## Staphylococcus aureus SAOUHSC_00893 (FMN oxidoreductase, putative)

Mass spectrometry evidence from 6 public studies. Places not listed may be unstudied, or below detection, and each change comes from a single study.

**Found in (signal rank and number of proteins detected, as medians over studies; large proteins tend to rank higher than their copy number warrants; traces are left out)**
- cultured cells	no. 570 of 1500 (5 studies, 460 to 750)

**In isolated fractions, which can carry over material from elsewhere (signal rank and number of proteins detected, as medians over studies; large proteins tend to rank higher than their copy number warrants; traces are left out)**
- cultured cells, cell surface	no. 130 of 750 (1 study)
- cultured cells, culture medium	no. 170 of 800 (1 study)

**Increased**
- 3.13 µM I16 vs DMSO, exponential phase — Staphylococcus aureus NCTC 8325 cultures in exponential growth phase — 2.1× (n=3)
- 3.13 µM I16 vs DMSO, stationary phase — Staphylococcus aureus NCTC 8325 cultures in stationary growth phase — 1.8× (n=3)

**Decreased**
- monensin-resistant mutant 1 vs susceptible parent strain — Staphylococcus aureus USA300 JE2 strains grown in Mueller-Hinton broth — 1.6× (n=2)
- monensin-resistant mutant 2 vs susceptible parent strain — Staphylococcus aureus USA300 JE2 strains grown in Mueller-Hinton broth — 2.1× (n=2)
- monensin-resistant mutant 3 vs susceptible parent strain — Staphylococcus aureus USA300 JE2 strains grown in Mueller-Hinton broth — 2.2× (n=2)
- monensin-resistant mutant 4 vs susceptible parent strain — Staphylococcus aureus USA300 JE2 strains grown in Mueller-Hinton broth — 2.1× (n=2)